**Protein abundance in untreated human MDA-MB-231 triple-negative breast cancer cells (time-course controls) (1 to 238 of 4284)**

These are the untreated reference cells from a time-course study in which MDA-MB-231 triple-negative breast cancer cells were exposed to ipomoeassin F. The compound is a natural macrolide that targets the Sec61 translocon and so blocks the entry of newly made membrane and secretory proteins into the endoplasmic reticulum. Before the experiment the cells were grown for two weeks in SILAC medium with dialyzed fetal bovine serum.

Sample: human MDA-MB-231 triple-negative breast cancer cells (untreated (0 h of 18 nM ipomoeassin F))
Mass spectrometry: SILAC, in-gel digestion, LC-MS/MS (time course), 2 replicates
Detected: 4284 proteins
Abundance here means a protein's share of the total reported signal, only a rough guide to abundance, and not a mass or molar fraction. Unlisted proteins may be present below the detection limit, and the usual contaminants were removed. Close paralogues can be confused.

| rank | symbol | accession | description | share (%) | found in |
| --- | --- | --- | --- | --- | --- |
| 1 | ACTG1 | P63261 | Actin, cytoplasmic 2 | 6.7 | 2/2 |
| 2 | VIM | P08670 | Vimentin | 5.7 | 2/2 |
| 3 | ENO1 | P06733 | Alpha-enolase | 2.7 | 2/2 |
| 4 | EEF1A1/EEF1A1P5 | P68104 | Elongation factor 1-alpha 1 | 2.6 | 2/2 |
| 5 | H4C1 | P62805 | Histone H4 | 2.1 | 2/2 |
| 6 | GAPDH | P04406 | Glyceraldehyde-3-phosphate dehydrogenase | 1.9 | 2/2 |
| 7 | TUBB4B | P68371 | Tubulin beta-4B chain | 1.7 | 2/2 |
| 8 | PKM | P14618 | Pyruvate kinase PKM | 1.7 | 2/2 |
| 9 | S100A6 | P06703 | Protein S100-A6 | 1.6 | 2/2 |
| 10 | TUBA1C | Q9BQE3 | Tubulin alpha-1C chain | 1.6 | 2/2 |
| 11 | H2BC4/H2BC13/H2BC14/… | P62807 | Histone H2B type 1-C/E/F/G/I | 1.5 | 2/2 |
| 12 | HSPA8 | P11142 | Heat shock cognate 71 kDa protein | 1.5 | 2/2 |
| 13 | ANXA2/ANXA2P2 | P07355 | Annexin A2 | 1.4 | 2/2 |
| 14 | PPIA | P62937 | Peptidyl-prolyl cis-trans isomerase A | 1.1 | 2/2 |
| 15 | HSP90AA1 | P07900 | Heat shock protein HSP 90-alpha | 1.1 | 2/2 |
| 16 | HSP90AB1 | P08238 | Heat shock protein HSP 90-beta | 1 | 2/2 |
| 17 | LMNA | P02545 | Prelamin-A/C | 1 | 2/2 |
| 18 | LDHA | P00338 | L-lactate dehydrogenase A chain | 1 | 2/2 |
| 19 | FLNB | O75369 | Filamin-B | 0.93 | 2/2 |
| 20 | H3C15/H3-3A/H3C1/… | Q71DI3 | Histone H3.2 | 0.88 | 2/2 |
| 21 | PLEC | Q15149 | Plectin | 0.79 | 2/2 |
| 22 | FLNA | P21333 | Filamin-A | 0.79 | 2/2 |
| 23 | AHNAK | Q09666 | Neuroblast differentiation-associated protein AHNAK | 0.69 | 2/2 |
| 24 | H2AC14/H2AC12/H2AJ/… | Q99878 | Histone H2A type 1-J | 0.68 | 2/2 |
| 25 | RPS27A/UBA52/UBB/… | P62979 | Ubiquitin-ribosomal protein eS31 fusion protein | 0.68 | 2/2 |
| 26 | KRT8 | P05787 | Keratin, type II cytoskeletal 8 | 0.65 | 2/2 |
| 27 | MSN | P26038 | Moesin | 0.62 | 2/2 |
| 28 | ACTN4 | O43707 | Alpha-actinin-4 | 0.61 | 2/2 |
| 29 | MYH9 | P35579 | Myosin-9 | 0.59 | 2/2 |
| 30 | HSPA5 | P11021 | Endoplasmic reticulum chaperone BiP | 0.57 | 2/2 |
| 31 | YWHAZ | P63104 | 14-3-3 protein zeta/delta | 0.56 | 2/2 |
| 32 | ANXA5 | P08758 | Annexin A5 | 0.56 | 2/2 |
| 33 | PFN1 | P07737 | Profilin-1 | 0.53 | 2/2 |
| 34 | PGK1 | P00558 | Phosphoglycerate kinase 1 | 0.53 | 2/2 |
| 35 | ANXA1 | P04083 | Annexin A1 | 0.51 | 2/2 |
| 36 | PRDX1 | Q06830 | Peroxiredoxin-1 | 0.5 | 2/2 |
| 37 | CFL1 | P23528 | Cofilin-1 | 0.42 | 2/2 |
| 38 | TUBB | P07437 | Tubulin beta chain | 0.41 | 2/2 |
| 39 | ALDOA | P04075 | Fructose-bisphosphate aldolase A | 0.4 | 2/2 |
| 40 | HNRNPA2B1 | P22626 | Heterogeneous nuclear ribonucleoproteins A2/B1 | 0.37 | 2/2 |
| 41 | KRT18 | P05783 | Keratin, type I cytoskeletal 18 | 0.36 | 2/2 |
| 42 | EIF4A1 | P60842 | Eukaryotic initiation factor 4A-I | 0.36 | 2/2 |
| 43 | LDHB | P07195 | L-lactate dehydrogenase B chain | 0.36 | 2/2 |
| 44 | H1-4 | P10412 | Histone H1.4 | 0.36 | 2/2 |
| 45 | TPI1 | P60174 | Triosephosphate isomerase | 0.34 | 2/2 |
| 46 | HSP90B1 | P14625 | Endoplasmin | 0.33 | 2/2 |
| 47 | NME2 | P22392 | Nucleoside diphosphate kinase B | 0.33 | 2/2 |
| 48 | KRT19 | P08727 | Keratin, type I cytoskeletal 19 | 0.32 | 2/2 |
| 49 | LGALS1 | P09382 | Galectin-1 | 0.31 | 2/2 |
| 50 | EEF1G | P26641 | Elongation factor 1-gamma | 0.29 | 2/2 |
| 51 | CLIC1 | O00299 | Chloride intracellular channel protein 1 | 0.28 | 2/2 |
| 52 | HSPD1 | P10809 | 60 kDa heat shock protein, mitochondrial | 0.27 | 2/2 |
| 53 | EEF1D | P29692 | Elongation factor 1-delta | 0.25 | 2/2 |
| 54 | HMGA1 | P17096 | High mobility group protein HMG-I/HMG-Y | 0.25 | 2/2 |
| 55 | EEF2 | P13639 | Elongation factor 2 | 0.25 | 2/2 |
| 56 | TAGLN2 | P37802 | Transgelin-2 | 0.24 | 2/2 |
| 57 | TMSB4X | P62328 | Thymosin beta-4 | 0.24 | 2/2 |
| 58 | SLC25A5 | P05141 | ADP/ATP translocase 2 | 0.24 | 2/2 |
| 59 | NPM1 | P06748 | Nucleophosmin | 0.23 | 2/2 |
| 60 | ANXA6 | P08133 | Annexin A6 | 0.23 | 2/2 |
| 61 | YWHAE | P62258 | 14-3-3 protein epsilon | 0.23 | 2/2 |
| 62 | CALR | P27797 | Calreticulin | 0.23 | 2/2 |
| 63 | HNRNPA1/HNRNPA1L2 | P09651 | Heterogeneous nuclear ribonucleoprotein A1 | 0.23 | 2/2 |
| 64 | VCP | P55072 | Transitional endoplasmic reticulum ATPase | 0.21 | 2/2 |
| 65 | HNRNPC | P07910 | Heterogeneous nuclear ribonucleoproteins C1/C2 | 0.21 | 2/2 |
| 66 | P4HB | P07237 | Protein disulfide-isomerase | 0.2 | 2/2 |
| 67 | CLTC | Q00610 | Clathrin heavy chain 1 | 0.2 | 2/2 |
| 68 | HNRNPK | P61978 | Heterogeneous nuclear ribonucleoprotein K | 0.2 | 2/2 |
| 69 | MYOF | Q9NZM1 | Myoferlin | 0.2 | 2/2 |
| 70 | HSPA1B/HSPA1A | P0DMV9 | Heat shock 70 kDa protein 1B | 0.2 | 2/2 |
| 71 | TKT | P29401 | Transketolase | 0.19 | 2/2 |
| 72 | CCT8 | P50990 | T-complex protein 1 subunit theta | 0.19 | 2/2 |
| 73 | PGAM1 | P18669 | Phosphoglycerate mutase 1 | 0.18 | 2/2 |
| 74 | CALM3/CALM2/CALM1 | P0DP25 | Calmodulin-3 | 0.18 | 2/2 |
| 75 | HSPA6/HSPA7 | P17066 | Heat shock 70 kDa protein 6 | 0.18 | 2/2 |
| 76 | PDIA3 | P30101 | Protein disulfide-isomerase A3 | 0.18 | 2/2 |
| 77 | RPS3A | P61247 | Small ribosomal subunit protein eS1 | 0.18 | 2/2 |
| 78 | PLXNA1 | Q9UIW2 | Plexin-A1 | 0.17 | 2/2 |
| 79 | FASN | P49327 | Fatty acid synthase | 0.17 | 2/2 |
| 80 | KRT7 | P08729 | Keratin, type II cytoskeletal 7 | 0.17 | 2/2 |
| 81 | PCBP1 | Q15365 | Poly(rC)-binding protein 1 | 0.17 | 2/2 |
| 82 | RACK1 | P63244 | Small ribosomal subunit protein RACK1 | 0.16 | 2/2 |
| 83 | RPS3 | P23396 | Small ribosomal subunit protein uS3 | 0.16 | 2/2 |
| 84 | TLN1 | Q9Y490 | Talin-1 | 0.16 | 2/2 |
| 85 | TMSB10 | P63313 | Thymosin beta-10 | 0.15 | 2/2 |
| 86 | MYL6 | P60660 | Myosin light polypeptide 6 | 0.15 | 2/2 |
| 87 | NCL | P19338 | Nucleolin | 0.15 | 2/2 |
| 88 | IMPDH2 | P12268 | Inosine-5'-monophosphate dehydrogenase 2 | 0.15 | 2/2 |
| 89 | RPLP2 | P05387 | Large ribosomal subunit protein P2 | 0.15 | 2/2 |
| 90 | ATP5F1B | P06576 | ATP synthase F(1) complex subunit beta, mitochondrial | 0.14 | 2/2 |
| 91 | RPL4 | P36578 | Large ribosomal subunit protein uL4 | 0.14 | 2/2 |
| 92 | GDI2 | P50395 | Rab GDP dissociation inhibitor beta | 0.14 | 2/2 |
| 93 | S100A4 | P26447 | Protein S100-A4 | 0.14 | 2/2 |
| 94 | RPL6 | Q02878 | Large ribosomal subunit protein eL6 | 0.14 | 2/2 |
| 95 | HSPA9 | P38646 | Stress-70 protein, mitochondrial | 0.14 | 2/2 |
| 96 | RPSA/RPSA2 | P08865 | Small ribosomal subunit protein uS2 | 0.14 | 2/2 |
| 97 | CCT2 | P78371 | T-complex protein 1 subunit beta | 0.14 | 2/2 |
| 98 | CAP1 | Q01518 | Adenylyl cyclase-associated protein 1 | 0.14 | 2/2 |
| 99 | RAN | P62826 | GTP-binding nuclear protein Ran | 0.14 | 2/2 |
| 100 | HNRNPD | Q14103 | Heterogeneous nuclear ribonucleoprotein D0 | 0.14 | 2/2 |
| 101 | PABPC1 | P11940 | Polyadenylate-binding protein 1 | 0.14 | 2/2 |
| 102 | ACTN1 | P12814 | Alpha-actinin-1 | 0.14 | 2/2 |
| 103 | DDX5 | P17844 | Probable ATP-dependent RNA helicase DDX5 | 0.14 | 2/2 |
| 104 | VCL | P18206 | Vinculin | 0.13 | 2/2 |
| 105 | STMN1 | P16949 | Stathmin | 0.13 | 2/2 |
| 106 | HNRNPU | Q00839 | Heterogeneous nuclear ribonucleoprotein U | 0.13 | 2/2 |
| 107 | MIF | P14174 | Macrophage migration inhibitory factor | 0.13 | 2/2 |
| 108 | HEBP2 | Q9Y5Z4 | Heme-binding protein 2 | 0.13 | 2/2 |
| 109 | MDH2 | P40926 | Malate dehydrogenase, mitochondrial | 0.13 | 2/2 |
| 110 | S100A10 | P60903 | Protein S100-A10 | 0.13 | 2/2 |
| 111 | VDAC1 | P21796 | Non-selective voltage-gated ion channel VDAC1 | 0.13 | 2/2 |
| 112 | TPM4 | P67936 | Tropomyosin alpha-4 chain | 0.13 | 2/2 |
| 113 | CCT3 | P49368 | T-complex protein 1 subunit gamma | 0.13 | 2/2 |
| 114 | SPTAN1 | Q13813 | Spectrin alpha chain, non-erythrocytic 1 | 0.13 | 2/2 |
| 115 | HNRNPM | P52272 | Heterogeneous nuclear ribonucleoprotein M | 0.12 | 2/2 |
| 116 | RPL7A | P62424 | Large ribosomal subunit protein eL8 | 0.12 | 2/2 |
| 117 | SPTBN1 | Q01082 | Spectrin beta chain, non-erythrocytic 1 | 0.12 | 2/2 |
| 118 | EIF5A/EIF5AL1/EIF5A2 | P63241 | Eukaryotic translation initiation factor 5A-1 | 0.12 | 2/2 |
| 119 | WDR1 | O75083 | WD repeat-containing protein 1 | 0.12 | 2/2 |
| 120 | RPS18 | P62269 | Small ribosomal subunit protein uS13 | 0.12 | 2/2 |
| 121 | PRDX2 | P32119 | Peroxiredoxin-2 | 0.12 | 2/2 |
| 122 | CTSD | P07339 | Cathepsin D | 0.12 | 2/2 |
| 123 | RPS2 | P15880 | Small ribosomal subunit protein uS5 | 0.12 | 2/2 |
| 124 | SLC25A3 | Q00325 | Solute carrier family 25 member 3 | 0.12 | 2/2 |
| 125 | STIP1 | P31948 | Stress-induced-phosphoprotein 1 | 0.12 | 2/2 |
| 126 | DYNC1H1 | Q14204 | Cytoplasmic dynein 1 heavy chain 1 | 0.12 | 2/2 |
| 127 | HSPE1 | P61604 | 10 kDa heat shock protein, mitochondrial | 0.12 | 2/2 |
| 128 | CAPG | P40121 | Macrophage-capping protein | 0.12 | 2/2 |
| 129 | CCT4 | P50991 | T-complex protein 1 subunit delta | 0.12 | 2/2 |
| 130 | RPS4X | P62701 | Small ribosomal subunit protein eS4, X isoform | 0.12 | 2/2 |
| 131 | CANX | P27824 | Calnexin | 0.12 | 2/2 |
| 132 | RPLP0/RPLP0P6 | P05388 | Large ribosomal subunit protein uL10 | 0.12 | 2/2 |
| 133 | ATP1A1 | P05023 | Sodium/potassium-transporting ATPase subunit alpha-1 | 0.11 | 2/2 |
| 134 | FLNC | Q14315 | Filamin-C | 0.11 | 2/2 |
| 135 | ANXA3 | P12429 | Annexin A3 | 0.11 | 2/2 |
| 136 | GPI | P06744 | Glucose-6-phosphate isomerase | 0.11 | 2/2 |
| 137 | LASP1 | Q14847 | LIM and SH3 domain protein 1 | 0.11 | 2/2 |
| 138 | CCT5 | P48643 | T-complex protein 1 subunit epsilon | 0.11 | 2/2 |
| 139 | DPYSL2 | Q16555 | Dihydropyrimidinase-related protein 2 | 0.11 | 2/2 |
| 140 | AHCY | P23526 | Adenosylhomocysteinase | 0.11 | 2/2 |
| 141 | CKAP4 | Q07065 | Cytoskeleton-associated protein 4 | 0.11 | 2/2 |
| 142 | EZR | P15311 | Ezrin | 0.11 | 2/2 |
| 143 | NAP1L1 | P55209 | Nucleosome assembly protein 1-like 1 | 0.11 | 2/2 |
| 144 | NAMPT | P43490 | Nicotinamide phosphoribosyltransferase | 0.11 | 2/2 |
| 145 | RPL10A | P62906 | Large ribosomal subunit protein uL1 | 0.11 | 2/2 |
| 146 | ATP5F1A | P25705 | ATP synthase F(1) complex subunit alpha, mitochondrial | 0.1 | 2/2 |
| 147 | PPIB | P23284 | Peptidyl-prolyl cis-trans isomerase B | 0.1 | 2/2 |
| 148 | UBA1 | P22314 | Ubiquitin-like modifier-activating enzyme 1 | 0.1 | 2/2 |
| 149 | PYGB | P11216 | Glycogen phosphorylase, brain form | 0.1 | 2/2 |
| 150 | RPS9 | P46781 | Small ribosomal subunit protein uS4 | 0.1 | 2/2 |
| 151 | NONO | Q15233 | Non-POU domain-containing octamer-binding protein | 0.1 | 2/2 |
| 152 | PCDHA9/PCDHA7 | Q9Y5H5 | Protocadherin alpha-9 | 0.1 | 1/2 |
| 153 | ILF3 | Q12906 | Interleukin enhancer-binding factor 3 | 0.1 | 2/2 |
| 154 | RPS13 | P62277 | Small ribosomal subunit protein uS15 | 0.1 | 2/2 |
| 155 | ARHGDIA | P52565 | Rho GDP-dissociation inhibitor 1 | 0.1 | 2/2 |
| 156 | RPS8 | P62241 | Small ribosomal subunit protein eS8 | 0.1 | 2/2 |
| 157 | KPNB1 | Q14974 | Importin subunit beta-1 | 0.1 | 2/2 |
| 158 | PEBP1 | P30086 | Phosphatidylethanolamine-binding protein 1 | 0.098 | 2/2 |
| 159 | RPL7 | P18124 | Large ribosomal subunit protein uL30 | 0.097 | 2/2 |
| 160 | RPS11 | P62280 | Small ribosomal subunit protein uS17 | 0.097 | 2/2 |
| 161 | IQGAP1 | P46940 | Ras GTPase-activating-like protein IQGAP1 | 0.096 | 2/2 |
| 162 | RPL23A | P62750 | Large ribosomal subunit protein uL23 | 0.095 | 2/2 |
| 163 | RPS14 | P62263 | Small ribosomal subunit protein uS11 | 0.095 | 2/2 |
| 164 | GANAB | Q14697 | Neutral alpha-glucosidase AB | 0.095 | 2/2 |
| 165 | FKBP1A | P62942 | Peptidyl-prolyl cis-trans isomerase FKBP1A | 0.095 | 2/2 |
| 166 | YWHAB | P31946 | 14-3-3 protein beta/alpha | 0.095 | 2/2 |
| 167 | DDX39A | O00148 | ATP-dependent RNA helicase DDX39A | 0.095 | 2/2 |
| 168 | PLS3 | P13797 | Plastin-3 | 0.094 | 2/2 |
| 169 | CCT6A | P40227 | T-complex protein 1 subunit zeta | 0.093 | 2/2 |
| 170 | PARK7 | Q99497 | Parkinson disease protein 7 | 0.093 | 2/2 |
| 171 | TCP1 | P17987 | T-complex protein 1 subunit alpha | 0.092 | 2/2 |
| 172 | RPL13 | P26373 | Large ribosomal subunit protein eL13 | 0.092 | 2/2 |
| 173 | TALDO1 | P37837 | Transaldolase | 0.092 | 2/2 |
| 174 | CAPN2 | P17655 | Calpain-2 catalytic subunit | 0.091 | 2/2 |
| 175 | HNRNPH1 | P31943 | Heterogeneous nuclear ribonucleoprotein H | 0.091 | 2/2 |
| 176 | RPL5 | P46777 | Large ribosomal subunit protein uL18 | 0.091 | 2/2 |
| 177 | XRCC6 | P12956 | X-ray repair cross-complementing protein 6 | 0.09 | 2/2 |
| 178 | VDAC2 | P45880 | Non-selective voltage-gated ion channel VDAC2 | 0.089 | 2/2 |
| 179 | H2BC21/H2BC3/H2BC17/… | Q16778 | Histone H2B type 2-E | 0.088 | 2/2 |
| 180 | PA2G4 | Q9UQ80 | Proliferation-associated protein 2G4 | 0.088 | 2/2 |
| 181 | MDH1 | P40925 | Malate dehydrogenase, cytoplasmic | 0.087 | 2/2 |
| 182 | CCT7 | Q99832 | T-complex protein 1 subunit eta | 0.085 | 2/2 |
| 183 | RTN4 | Q9NQC3 | Reticulon-4 | 0.085 | 2/2 |
| 184 | ITGB1 | P05556 | Integrin beta-1 | 0.085 | 2/2 |
| 185 | RBMX | P38159 | RNA-binding motif protein, X chromosome | 0.085 | 2/2 |
| 186 | PRDX6 | P30041 | Peroxiredoxin-6 | 0.084 | 2/2 |
| 187 | LMNB1 | P20700 | Lamin-B1 | 0.084 | 2/2 |
| 188 | TXN | P10599 | Thioredoxin | 0.083 | 2/2 |
| 189 | SFPQ | P23246 | Splicing factor, proline- and glutamine-rich | 0.082 | 2/2 |
| 190 | SYNCRIP | O60506 | Heterogeneous nuclear ribonucleoprotein Q | 0.082 | 2/2 |
| 191 | RPS25 | P62851 | Small ribosomal subunit protein eS25 | 0.082 | 2/2 |
| 192 | RPS16 | P62249 | Small ribosomal subunit protein uS9 | 0.082 | 2/2 |
| 193 | NUDC | Q9Y266 | Nuclear migration protein nudC | 0.082 | 2/2 |
| 194 | YBX1 | P67809 | Y-box-binding protein 1 | 0.081 | 2/2 |
| 195 | KHSRP | Q92945 | Far upstream element-binding protein 2 | 0.081 | 2/2 |
| 196 | PTBP1 | P26599 | Polypyrimidine tract-binding protein 1 | 0.08 | 2/2 |
| 197 | PTMA | P06454 | Prothymosin alpha | 0.079 | 2/2 |
| 198 | PDIA4 | P13667 | Protein disulfide-isomerase A4 | 0.079 | 2/2 |
| 199 | ENO2 | P09104 | Gamma-enolase | 0.079 | 2/2 |
| 200 | PHB2 | Q99623 | Prohibitin-2 | 0.079 | 2/2 |
| 201 | HSPA4 | P34932 | Heat shock 70 kDa protein 4 | 0.079 | 2/2 |
| 202 | RPS19 | P39019 | Small ribosomal subunit protein eS19 | 0.079 | 2/2 |
| 203 | ACLY | P53396 | ATP-citrate synthase | 0.078 | 2/2 |
| 204 | RPS20 | P60866 | Small ribosomal subunit protein uS10 | 0.077 | 2/2 |
| 205 | PPP2R1A | P30153 | Serine/threonine-protein phosphatase 2A 65 kDa regulatory subunit A alpha isoform | 0.076 | 2/2 |
| 206 | ILF2 | Q12905 | Interleukin enhancer-binding factor 2 | 0.076 | 2/2 |
| 207 | RPL12 | P30050 | Large ribosomal subunit protein uL11 | 0.074 | 2/2 |
| 208 | CAVIN1 | Q6NZI2 | Caveolae-associated protein 1 | 0.074 | 2/2 |
| 209 | PGD | P52209 | 6-phosphogluconate dehydrogenase, decarboxylating | 0.074 | 2/2 |
| 210 | TMPO | P42166 | Lamina-associated polypeptide 2, isoform alpha | 0.073 | 2/2 |
| 211 | TARS1 | P26639 | Threonine--tRNA ligase 1, cytoplasmic | 0.072 | 2/2 |
| 212 | CSE1L | P55060 | Exportin-2 | 0.071 | 2/2 |
| 213 | S100A11 | P31949 | Protein S100-A11 | 0.071 | 2/2 |
| 214 | RPS6 | P62753 | Small ribosomal subunit protein eS6 | 0.07 | 2/2 |
| 215 | EIF3A | Q14152 | Eukaryotic translation initiation factor 3 subunit A | 0.07 | 2/2 |
| 216 | RPL18 | Q07020 | Large ribosomal subunit protein eL18 | 0.07 | 2/2 |
| 217 | PRKCSH | P14314 | Glucosidase 2 subunit beta | 0.07 | 2/2 |
| 218 | MAPRE1 | Q15691 | Microtubule-associated protein RP/EB family member 1 | 0.069 | 2/2 |
| 219 | EEF1B2 | P24534 | Elongation factor 1-beta | 0.069 | 2/2 |
| 220 | MTHFD1 | P11586 | C-1-tetrahydrofolate synthase, cytoplasmic | 0.069 | 2/2 |
| 221 | RPL27 | P61353 | Large ribosomal subunit protein eL27 | 0.069 | 2/2 |
| 222 | HMGB1/HMGB1P1 | P09429 | High mobility group protein B1 | 0.068 | 2/2 |
| 223 | PLIN3 | O60664 | Perilipin-3 | 0.068 | 2/2 |
| 224 | RPS5 | P46782 | Small ribosomal subunit protein uS7 | 0.067 | 2/2 |
| 225 | RPL11 | P62913 | Large ribosomal subunit protein uL5 | 0.066 | 2/2 |
| 226 | MACROH2A1 | O75367 | Core histone macro-H2A.1 | 0.066 | 2/2 |
| 227 | CSTB | P04080 | Cystatin-B | 0.066 | 2/2 |
| 228 | GLUD1/GLUD2 | P00367 | Glutamate dehydrogenase 1, mitochondrial | 0.065 | 2/2 |
| 229 | AKR1B1 | P15121 | Aldo-keto reductase family 1 member B1 | 0.065 | 2/2 |
| 230 | PSMC2 | P35998 | 26S proteasome regulatory subunit 7 | 0.063 | 2/2 |
| 231 | VARS1 | P26640 | Valine--tRNA ligase | 0.063 | 2/2 |
| 232 | PAICS | P22234 | Bifunctional phosphoribosylaminoimidazole carboxylase/phosphoribosylaminoimidazole succinocarboxamide synthetase | 0.063 | 2/2 |
| 233 | H1-2/H1-3/H1-1 | P16403 | Histone H1.2 | 0.062 | 2/2 |
| 234 | PHB1 | P35232 | Prohibitin 1 | 0.062 | 2/2 |
| 235 | SH3BGRL3 | Q9H299 | SH3 domain-binding glutamic acid-rich-like protein 3 | 0.061 | 2/2 |
| 236 | TUBA1B | P68363 | Tubulin alpha-1B chain | 0.061 | 2/2 |
| 237 | HYOU1 | Q9Y4L1 | Hypoxia up-regulated protein 1 | 0.061 | 2/2 |
| 238 | SFN | P31947 | 14-3-3 protein sigma | 0.061 | 2/2 |

Cytoskeletal proteins (actin, vimentin, tubulins, filamins, plectin) and glycolytic enzymes dominate, along with histones and heat shock proteins. Abundant ER-resident chaperones, such as BiP and endoplasmin, are also well represented, as expected for a secretory-competent cell.